## S100A10 – Protein S100-A10, Felis catus

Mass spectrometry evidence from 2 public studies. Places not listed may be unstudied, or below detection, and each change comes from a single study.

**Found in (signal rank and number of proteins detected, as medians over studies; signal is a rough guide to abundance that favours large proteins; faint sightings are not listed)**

adipose tissue: rank 32 of 350 (1 study)
connective tissue: rank 180 of 1800 (1 study)
oocytes: rank 1000 of 3200 (1 study)
skeletal muscle: rank 1400 of 2100 (1 study)